Mus musculus Olfm3 Noelin-3

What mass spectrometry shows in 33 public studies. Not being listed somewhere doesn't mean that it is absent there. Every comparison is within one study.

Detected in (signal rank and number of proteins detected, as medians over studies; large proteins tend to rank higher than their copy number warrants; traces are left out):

* thalamus; #3100 of 8800 (1 study)
* cerebellum; #3100 of 6600 (5 studies, 1300 to 3900)
* striatum; #3600 of 7800 (3 studies, 3000 to 4200)
* brain; #3400 of 6900 (13 studies, middle half 3000 to 3800)
* hippocampus; #4200 of 8400 (1 study)
* cortical neurons; #4400 of 8600 (1 study)
* cerebral cortex; #4100 of 6800 (4 studies, 2000 to 4900)
* primary neurons; #6200 of 9200 (1 study)

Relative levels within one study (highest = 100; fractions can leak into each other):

* brain 100, liver 24, kidney 20
* cerebellum 100, tectum 53, frontal cortex 53, striatum 52, down to olfactory bulb 20

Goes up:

* brain of C57BL/6J mice; 4 weeks vs 1 week of age: 2.2x (n=9)
* cerebrospinal fluid of 3-month-old C57BL/6J mice; pexidartinib (PLX3397) microglia depletion vs untreated control: 1.8x (n=9)

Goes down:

* blood serum of adult male C57BL/6JCrl mice; adenine-induced chronic kidney disease vs control diet, both vehicle-treated: 2.9x (n=5)

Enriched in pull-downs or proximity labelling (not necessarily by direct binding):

* cerebellum homogenates of 5-week-old mice; photosensitizer compound 2 vs control compound: 22x (n=3)
* biotin-labeled proteins enriched from mouse cerebellum after in vivo photo-proximity labeling with GRID2 nanobody Nb381-DBF and labeling reagent 1; light irradiation (50 mA) vs no light: 2.7x (n=2)
* biotin-labeled proteins enriched from mouse cerebellum after in vivo photo-proximity labeling with GRID2 nanobody Nb381-DBF and labeling reagent 2; light irradiation (100 mA) vs no light: quantified only in light 100 mA (n=2)
* biotin-labeled proteins enriched from mouse cerebellum after in vivo photo-proximity labeling with GRID2 nanobody Nb381-DBF and labeling reagent 2; light irradiation (50 mA) vs 0 mA: quantified only in light 50 mA (n=2)
* biotin-labeled proteins enriched from mouse cerebellum after in vivo photo-proximity labeling with GRID2 nanobody Nb381-DBF and labeling reagent 3 (Hyd-PEG4-dBt); light irradiation (100 mA) vs no light: 6x (n=2); this study has 2 more such comparisons

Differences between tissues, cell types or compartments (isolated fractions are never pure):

* Mus musculus; cerebellum vs frontal cortex: 1.9x higher (n=8)
* Mus musculus; dorsal spinal cord vs dorsal root ganglia: quantified only in Spinal cord (n=6)
* Mus musculus; kidney vs brain: 5x lower (n=2)
* Mus musculus; liver vs brain: 4.3x lower (n=2)